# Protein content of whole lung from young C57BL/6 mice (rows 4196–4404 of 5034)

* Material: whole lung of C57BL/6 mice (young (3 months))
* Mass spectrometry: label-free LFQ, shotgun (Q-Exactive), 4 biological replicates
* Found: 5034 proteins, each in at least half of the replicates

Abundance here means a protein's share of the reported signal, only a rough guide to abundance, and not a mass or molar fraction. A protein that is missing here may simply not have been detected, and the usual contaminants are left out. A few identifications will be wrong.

| Gene | Protein id | Protein name | Amount (ppm) | Seen in |
| --- | --- | --- | --- | --- |
| Paip1 | Q8VE62 | Polyadenylate-binding protein-interacting protein 1 | 3.4 | 3/4 |
| Creg1 | O88668 | Protein CREG1 | 3.4 | 3/4 |
| Alkbh5 | Q3TSG4 | RNA demethylase ALKBH5 | 3.4 | 4/4 |
| Rfc3 | Q8R323 | Replication factor C subunit 3 | 3.4 | 4/4 |
| S1pr1 | O08530 | Sphingosine 1-phosphate receptor 1 | 3.4 | 3/4 |
| Mospd1 | Q8VEL0 | Motile sperm domain-containing protein 1 | 3.4 | 4/4 |
| Xrcc6 | P23475 | X-ray repair cross-complementing protein 6 | 3.4 | 3/4 |
| Ppfia3 | P60469 | Liprin-alpha-3 | 3.4 | 4/4 |
| Rab33b | O35963 | Ras-related protein Rab-33B | 3.4 | 4/4 |
| Sclt1 | G5E861 | Sodium channel and clathrin linker 1 | 3.4 | 4/4 |
| Ift46 | Q9DB07 | Intraflagellar transport protein 46 homolog | 3.3 | 4/4 |
| Cnot3 | Q8K0V4 | CCR4-NOT transcription complex subunit 3 | 3.3 | 3/4 |
| Snip1 | Q8BIZ6 | Smad nuclear-interacting protein 1 | 3.3 | 4/4 |
| Zbtb8os | Q505B7 | Protein archease | 3.3 | 4/4 |
| Bmp6 | P20722 | Bone morphogenetic protein 6 | 3.3 | 4/4 |
| Flrt3 | Q8BGT1 | Leucine-rich repeat transmembrane protein FLRT3 | 3.3 | 3/4 |
| Enkur | Q6SP97 | Enkurin | 3.3 | 4/4 |
| Ilkap | Q8R0F6 | Integrin-linked kinase-associated serine/threonine phosphatase 2C | 3.3 | 4/4 |
| Necap1 | Q9CR95 | Adaptin ear-binding coat-associated protein 1 | 3.3 | 4/4 |
| Spag7 | Q7TNE3 | Sperm-associated antigen 7 | 3.3 | 4/4 |
| Il33 | Q8BVZ5 | Interleukin-33 | 3.3 | 3/4 |
| Rfc4 | Q99J62 | Replication factor C subunit 4 | 3.3 | 4/4 |
| Ctdsp1 | P58466 | Carboxy-terminal domain RNA polymerase II polypeptide A small phosphatase 1 | 3.3 | 4/4 |
| Phc3 | Q8CHP6 | Polyhomeotic-like protein 3 | 3.3 | 4/4 |
| Cenpa | O35216 | Histone H3-like centromeric protein A | 3.3 | 3/4 |
| Acoxl | Q9DBS4 | Acyl-coenzyme A oxidase-like protein | 3.3 | 4/4 |
| Dnajc1 | Q61712 | DnaJ homolog subfamily C member 1 | 3.3 | 3/4 |
| Mybpc2 | Q5XKE0 | Myosin-binding protein C, fast-type | 3.3 | 4/4 |
| Arhgap24 | Q8C4V1 | Rho GTPase-activating protein 24 | 3.3 | 4/4 |
| Rab4b | Q91ZR1 | Ras-related protein Rab-4B | 3.3 | 4/4 |
| Itfg1 | Q99KW9 | T-cell immunomodulatory protein | 3.3 | 4/4 |
| Mpv17 | P19258 | Mitochondrial inner membrane protein Mpv17 | 3.3 | 4/4 |
| Spen | Q62504 | Msx2-interacting protein | 3.3 | 4/4 |
| Rbms2 | Q8VC70 | RNA-binding motif, single-stranded-interacting protein 2 | 3.3 | 4/4 |
| Bod1l | E9Q6J5 | Biorientation of chromosomes in cell division protein 1-like 1 | 3.3 | 4/4 |
| Cbx8 | Q9QXV1 | Chromobox protein homolog 8 | 3.3 | 4/4 |
| Stat2 | Q9WVL2 | Signal transducer and activator of transcription 2 | 3.3 | 4/4 |
| Bst1 | Q64277 | ADP-ribosyl cyclase/cyclic ADP-ribose hydrolase 2 | 3.3 | 4/4 |
| Golga7/GOLGA7B | Q91W53 | Golgin subfamily A member 7 | 3.3 | 4/4 |
| Aldh18a1 | Q9Z110 | Delta-1-pyrroline-5-carboxylate synthase | 3.2 | 4/4 |
| Rrp7a | Q9D1C9 | Ribosomal RNA-processing protein 7 homolog A | 3.2 | 2/4 |
| Lrch4 | Q921G6 | Leucine-rich repeat and calponin homology domain-containing protein 4 | 3.2 | 4/4 |
| Ncs1 | Q8BNY6 | Neuronal calcium sensor 1 | 3.2 | 4/4 |
| Wdr43 | Q6ZQL4 | WD repeat-containing protein 43 | 3.2 | 4/4 |
| Srpx2 | Q8R054 | Sushi repeat-containing protein SRPX2 | 3.2 | 4/4 |
| Homer1 | Q9Z2Y3 | Homer protein homolog 1 | 3.2 | 4/4 |
| Itga5 | P11688 | Integrin alpha-5 | 3.2 | 4/4 |
| Abhd12 | Q99LR1 | Lysophosphatidylserine lipase ABHD12 | 3.2 | 4/4 |
| Xrn1 | P97789 | 5'-3' exoribonuclease 1 | 3.2 | 4/4 |
| Tor3a | Q9ER38 | Torsin-3A | 3.2 | 4/4 |
| Bbs1 | Q3V3N7 | BBSome complex member BBS1 | 3.2 | 4/4 |
| Pcbd1 | P61458 | Pterin-4-alpha-carbinolamine dehydratase | 3.2 | 4/4 |
| Taf1 | Q80UV9 | Transcription initiation factor TFIID subunit 1 | 3.2 | 3/4 |
| Qsox1 | Q8BND5 | Sulfhydryl oxidase 1 | 3.2 | 4/4 |
| Lratd2 | D3YXJ5 | LRAT domain containing 1 | 3.2 | 4/4 |
| Ciz1 | Q8VEH2 | CDKN1A interacting zinc finger protein 1 | 3.2 | 3/4 |
| P2rx7 | Q9Z1M0 | P2X purinoceptor 7 | 3.2 | 4/4 |
| Gpkow | Q56A08 | G-patch domain and KOW motifs-containing protein | 3.2 | 4/4 |
| Rasa1 | Q3V090 | Ras GTPase-activating protein 1 | 3.2 | 4/4 |
| Grk2 | Q99MK8 | Beta-adrenergic receptor kinase 1 | 3.2 | 4/4 |
| Npl | Q9DCJ9 | N-acetylneuraminate lyase | 3.2 | 4/4 |
| Fstl1 | Q62356 | Follistatin-related protein 1 | 3.2 | 4/4 |
| Rrm1 | P07742 | Ribonucleoside-diphosphate reductase large subunit | 3.2 | 4/4 |
| Dhx30 | Q99PU8 | ATP-dependent RNA helicase DHX30 | 3.2 | 4/4 |
| Rasal2 | E9PW37 | RAS protein activator like 2 | 3.2 | 4/4 |
| Bnip1 | Q6QD59 | Vesicle transport protein SEC20 | 3.2 | 3/4 |
| Sash3 | Q8K352 | SAM and SH3 domain-containing protein 3 | 3.2 | 4/4 |
| Acot8 | P58137 | Acyl-coenzyme A thioesterase 8 | 3.2 | 3/4 |
| Antxr1 | Q9CZ52 | Anthrax toxin receptor 1 | 3.2 | 4/4 |
| Susd2 | Q9DBX3 | Sushi domain-containing protein 2 | 3.2 | 4/4 |
| Atad2 | Q8CDM1 | ATPase family AAA domain-containing protein 2 | 3.2 | 4/4 |
| Abi3 | Q8BYZ1 | ABI gene family member 3 | 3.2 | 3/4 |
| Mrps17 | Q9CQE3 | Small ribosomal subunit protein uS17m | 3.1 | 4/4 |
| Dnah14 | A0A140LIJ4 | Dynein, axonemal, heavy chain 14 | 3.1 | 3/4 |
| Smad4 | P97471 | Mothers against decapentaplegic homolog 4 | 3.1 | 4/4 |
| Cnot9 | Q9JKY0 | CCR4-NOT transcription complex subunit 9 | 3.1 | 4/4 |
| Adcy9 | P51830 | Adenylate cyclase type 9 | 3.1 | 4/4 |
| Retn | Q99P87 | Resistin | 3.1 | 3/4 |
| Hars2 | Q99KK9 | Histidine--tRNA ligase, mitochondrial | 3.1 | 3/4 |
| Rpia | P47968 | Ribose-5-phosphate isomerase | 3.1 | 3/4 |
| Ric8a | Q3TIR3 | Chaperone Ric-8A | 3.1 | 4/4 |
| Lrrc45 | Q8CIM1 | Leucine-rich repeat-containing protein 45 | 3.1 | 4/4 |
| Fgr | P14234 | Tyrosine-protein kinase Fgr | 3.1 | 3/4 |
| Zeb1 | Q64318 | Zinc finger E-box-binding homeobox 1 | 3.1 | 4/4 |
| Usp19 | Q3UJD6 | Ubiquitin carboxyl-terminal hydrolase 19 | 3.1 | 4/4 |
| Mtmr10 | Q7TPM9 | Myotubularin-related protein 10 | 3.1 | 4/4 |
| Hrc | Q9QZV4 | Histidine-rich Ca2+ binding protein | 3.1 | 3/4 |
| Rcn3 | Q8BH97 | Reticulocalbin-3 | 3.1 | 4/4 |
| Arfgef1 | G3X9K3 | Brefeldin A-inhibited guanine nucleotide-exchange protein 1 | 3.1 | 4/4 |
| Dnai1 | Q8C0M8 | Dynein axonemal intermediate chain 1 | 3.1 | 3/4 |
| Apaf1 | O88879 | Apoptotic protease-activating factor 1 | 3.1 | 4/4 |
| Lipg | Q9WVG5 | Endothelial lipase | 3.1 | 4/4 |
| L3hypdh | Q9CXA2 | Trans-L-3-hydroxyproline dehydratase | 3.1 | 3/4 |
| Apbb1ip | Q8R5A3 | Amyloid beta A4 precursor protein-binding family B member 1-interacting protein | 3.1 | 4/4 |
| Azgp1 | Q64726 | Zinc-alpha-2-glycoprotein | 3.1 | 3/4 |
| Ift74 | Q8BKE9 | Intraflagellar transport protein 74 homolog | 3.1 | 4/4 |
| Htra4 | A2RT60 | Serine protease HTRA4 | 3.1 | 4/4 |
| Pkd2 | O35245 | Polycystin-2 | 3.1 | 4/4 |
| Ifit3 | Q64345 | Interferon-induced protein with tetratricopeptide repeats 3 | 3.1 | 4/4 |
| Hccs | P53702 | Holocytochrome c-type synthase | 3.1 | 4/4 |
| Akt2 | Q60823 | RAC-beta serine/threonine-protein kinase | 3.1 | 3/4 |
| Adamts17 | D3YX90 | ADAM metallopeptidase with thrombospondin type 1 motif 17 | 3.1 | 2/4 |
| Smpx | Q9DC77 | Small muscular protein | 3 | 2/4 |
| Gripap1 | Q8VD04 | GRIP1-associated protein 1 | 3 | 3/4 |
| Ubfd1 | Q78JW9 | Ubiquitin domain-containing protein UBFD1 | 3 | 3/4 |
| Bckdhb | Q6P3A8 | 2-oxoisovalerate dehydrogenase subunit beta, mitochondrial | 3 | 4/4 |
| Armc3 | A2AU72 | Armadillo repeat-containing protein 3 | 3 | 4/4 |
| Dgkh | D3YXJ0 | Diacylglycerol kinase eta | 3 | 4/4 |
| Commd6 | Q3V4B5 | COMM domain-containing protein 6 | 3 | 3/4 |
| Fcgrt | Q61559 | IgG receptor FcRn large subunit p51 | 3 | 3/4 |
| Chd1 | P40201 | Chromodomain-helicase-DNA-binding protein 1 | 3 | 4/4 |
| Mcm4 | P49717 | DNA replication licensing factor MCM4 | 3 | 4/4 |
| Cog5 | Q8C0L8 | Conserved oligomeric Golgi complex subunit 5 | 3 | 3/4 |
| Adamtsl3 | G3UXC7 | ADAMTS-like 3 | 3 | 4/4 |
| Tada1 | Q99LM9 | Transcriptional adapter 1 | 3 | 3/4 |
| Vps11 | Q91W86 | Vacuolar protein sorting-associated protein 11 homolog | 3 | 4/4 |
| Fbxo6 | Q9QZN4 | F-box only protein 6 | 3 | 3/4 |
| Emsy | Q8BMB0 | BRCA2-interacting transcriptional repressor EMSY | 3 | 4/4 |
| Ptk2b | Q9QVP9 | Protein-tyrosine kinase 2-beta | 3 | 4/4 |
| Echdc2 | Q3TLP5 | Enoyl-CoA hydratase domain-containing protein 2, mitochondrial | 3 | 4/4 |
| Timm23 | Q9WTQ8 | Mitochondrial import inner membrane translocase subunit Tim23 | 3 | 4/4 |
| Usp8 | Q80U87 | Ubiquitin carboxyl-terminal hydrolase 8 | 3 | 4/4 |
| Mcf2l | Q64096 | Guanine nucleotide exchange factor DBS | 2.9 | 2/4 |
| Aif1l | Q9EQX4 | Allograft inflammatory factor 1-like | 2.9 | 3/4 |
| Borcs7 | Q9CRC6 | BLOC-1-related complex subunit 7 | 2.9 | 3/4 |
| Suox | Q8R086 | Sulfite oxidase, mitochondrial | 2.9 | 3/4 |
| Mafg | O54790 | Transcription factor MafG | 2.9 | 4/4 |
| Dtymk | P97930 | Thymidylate kinase | 2.9 | 4/4 |
| Arpp19 | P56212 | cAMP-regulated phosphoprotein 19 | 2.9 | 2/4 |
| Rabep1 | O35551 | Rab GTPase-binding effector protein 1 | 2.9 | 4/4 |
| Slc4a1ap | E9Q585 | Solute carrier family 4 (anion exchanger), member 1, adaptor protein | 2.9 | 4/4 |
| Atxn2 | O70305 | Ataxin-2 | 2.9 | 4/4 |
| Memo1 | Q91VH6 | Protein MEMO1 | 2.9 | 4/4 |
| Tbl1xr1 | Q8BHJ5 | F-box-like/WD repeat-containing protein TBL1XR1 | 2.9 | 4/4 |
| Commd3 | Q63829 | COMM domain-containing protein 3 | 2.9 | 3/4 |
| Scly | Q9JLI6 | Selenocysteine lyase | 2.9 | 2/4 |
| Papss2 | O88428 | Bifunctional 3'-phosphoadenosine 5'-phosphosulfate synthase 2 | 2.9 | 4/4 |
| Rnf40 | Q3U319 | E3 ubiquitin-protein ligase BRE1B | 2.9 | 4/4 |
| Kpna2 | P52293 | Importin subunit alpha-1 | 2.9 | 4/4 |
| Csprs | Q99388 | Component of Sp100-rs | 2.9 | 2/4 |
| Arf2 | Q8BSL7 | ADP-ribosylation factor 2 | 2.9 | 4/4 |
| Alox5 | P48999 | Polyunsaturated fatty acid 5-lipoxygenase | 2.9 | 3/4 |
| Wipi2 | Q80W47 | WD repeat domain phosphoinositide-interacting protein 2 | 2.9 | 4/4 |
| Pih1d1 | Q9CQJ2 | PIH1 domain-containing protein 1 | 2.9 | 3/4 |
| Nabp2 | Q8R2Y9 | SOSS complex subunit B1 | 2.9 | 4/4 |
| Mustn1 | Q99JI1 | Musculoskeletal embryonic nuclear protein 1 | 2.9 | 3/4 |
| Dock10 | Q8BZN6 | Dedicator of cytokinesis protein 10 | 2.9 | 4/4 |
| Map4k3 | Q99JP0 | Mitogen-activated protein kinase kinase kinase kinase 3 | 2.9 | 4/4 |
| Ikzf1 | Q03267 | DNA-binding protein Ikaros | 2.8 | 3/4 |
| Parp14 | Q2EMV9 | Protein mono-ADP-ribosyltransferase PARP14 | 2.8 | 4/4 |
| Rhoj | Q9ER71 | Rho-related GTP-binding protein RhoJ | 2.8 | 4/4 |
| Dach1 | Q9QYB2 | Dachshund homolog 1 | 2.8 | 4/4 |
| Ldah | Q8BVA5 | Lipid droplet-associated hydrolase | 2.8 | 4/4 |
| Dpp9 | Q8BVG4 | Dipeptidyl peptidase 9 | 2.8 | 4/4 |
| Pi4k2a | Q2TBE6 | Phosphatidylinositol 4-kinase type 2-alpha | 2.8 | 3/4 |
| Slc44a1 | Q6X893 | Choline transporter-like protein 1 | 2.8 | 4/4 |
| Upf3b | Q3ULL6 | UPF3 regulator of nonsense transcripts homolog B (yeast) | 2.8 | 3/4 |
| Smad3 | Q8BUN5 | Mothers against decapentaplegic homolog 3 | 2.8 | 4/4 |
| Sp140 | Q6NSQ5 | Sp140 nuclear body protein | 2.8 | 3/4 |
| Kcnab2 | P62482 | Voltage-gated potassium channel subunit beta-2 | 2.8 | 4/4 |
| Nxt1 | Q9QZV9 | NTF2-related export protein 1 | 2.8 | 4/4 |
| Mvk | Q9R008 | Mevalonate kinase | 2.8 | 4/4 |
| Tcirg1 | Q9JHF5 | V-type proton ATPase subunit a | 2.8 | 3/4 |
| Rai1 | Q61818 | Retinoic acid-induced protein 1 | 2.8 | 3/4 |
| Ensa | P60840 | Alpha-endosulfine | 2.8 | 3/4 |
| Adamtsl4 | Q80T21 | ADAMTS-like protein 4 | 2.8 | 3/4 |
| Pold1 | P52431 | DNA polymerase delta catalytic subunit | 2.8 | 4/4 |
| Pin4 | Q9CWW6 | Peptidyl-prolyl cis-trans isomerase NIMA-interacting 4 | 2.8 | 4/4 |
| Pelo | Q80X73 | Protein pelota homolog | 2.8 | 3/4 |
| Mrps25 | Q9D125 | Small ribosomal subunit protein mS25 | 2.8 | 4/4 |
| Rpap3 | Q9D706 | RNA polymerase II-associated protein 3 | 2.8 | 4/4 |
| Htatip2 | Q9Z2G9 | Protein HTATIP2 | 2.8 | 4/4 |
| Trio | Q0KL02 | Triple functional domain protein | 2.8 | 4/4 |
| Cep70 | Q6IQY5 | Centrosomal protein of 70 kDa | 2.8 | 3/4 |
| Adgrl4 | Q923X1 | Adhesion G protein-coupled receptor L4 | 2.8 | 4/4 |
| Araf | P04627 | Serine/threonine-protein kinase A-Raf | 2.8 | 3/4 |
| Grk6 | O70293 | G protein-coupled receptor kinase 6 | 2.8 | 4/4 |
| She | Q8BSD5 | SH2 domain-containing adapter protein E | 2.8 | 4/4 |
| Acp5 | Q05117 | Tartrate-resistant acid phosphatase type 5 | 2.8 | 3/4 |
| Usf2 | Q64705 | Upstream stimulatory factor 2 | 2.8 | 3/4 |
| Efhc2 | Q9D485 | EF-hand domain-containing family member C2 | 2.8 | 3/4 |
| Plekha6 | Q7TQG1 | Pleckstrin homology domain-containing family A member 6 | 2.8 | 4/4 |
| Gatd1 | Q8BFQ8 | Glutamine amidotransferase-like class 1 domain-containing protein 1 | 2.8 | 4/4 |
| Gmeb1 | Q9JL60 | Glucocorticoid modulatory element-binding protein 1 | 2.8 | 3/4 |
| Urod | P70697 | Uroporphyrinogen decarboxylase | 2.8 | 4/4 |
| Ankle2 | Q6P1H6 | Ankyrin repeat and LEM domain-containing protein 2 | 2.8 | 4/4 |
| Slc4a2 | P13808 | Anion exchange protein 2 | 2.8 | 4/4 |
| Nsa2 | Q9CR47 | Ribosome biogenesis protein NSA2 homolog | 2.8 | 3/4 |
| Dnajb12 | Q9QYI4 | DnaJ homolog subfamily B member 12 | 2.7 | 4/4 |
| Arhgap10 | Q6Y5D8 | Rho GTPase-activating protein 10 | 2.7 | 4/4 |
| Shoc2 | O88520 | Leucine-rich repeat protein SHOC-2 | 2.7 | 3/4 |
| Coq7 | P97478 | NADPH-dependent 3-demethoxyubiquinone 3-hydroxylase, mitochondrial | 2.7 | 3/4 |
| Enpp5 | Q9EQG7 | Ectonucleotide pyrophosphatase/phosphodiesterase family member 5 | 2.7 | 4/4 |
| Xrcc5 | P27641 | X-ray repair cross-complementing protein 5 | 2.7 | 4/4 |
| Setd3 | Q91WC0 | Actin-histidine N-methyltransferase | 2.7 | 3/4 |
| Thrsp | Q62264 | Thyroid hormone-inducible hepatic protein | 2.7 | 3/4 |
| Lrrc8d | Q8BGR2 | Volume-regulated anion channel subunit LRRC8D | 2.7 | 3/4 |
| Surf1 | P09925 | Surfeit locus protein 1 | 2.7 | 4/4 |
| Smurf2 | A2A5Z6 | E3 ubiquitin-protein ligase SMURF2 | 2.7 | 4/4 |
| Cmss1 | Q9CZT6 | Protein CMSS1 | 2.7 | 4/4 |
| Uqcrh | P99028 | Cytochrome b-c1 complex subunit 6, mitochondrial | 2.7 | 3/4 |
| Mxra8 | Q9DBV4 | Matrix remodeling-associated protein 8 | 2.7 | 3/4 |
| Phrf1 | A6H619 | PHD and RING finger domain-containing protein 1 | 2.7 | 4/4 |
| Pvr | Q91WP1 | Cd155 | 2.7 | 4/4 |
| Tyw1 | Q8BJM7 | S-adenosyl-L-methionine-dependent tRNA 4-demethylwyosine synthase TYW1 | 2.7 | 3/4 |
| Cyp39a1 | Q9JKJ9 | 24-hydroxycholesterol 7-alpha-hydroxylase | 2.7 | 3/4 |
| Anapc1 | P53995 | Anaphase-promoting complex subunit 1 | 2.7 | 4/4 |
| Ezh1 | P70351 | Histone-lysine N-methyltransferase EZH1 | 2.7 | 4/4 |
| Eif2b1 | Q99LC8 | Translation initiation factor eIF2B subunit alpha | 2.7 | 4/4 |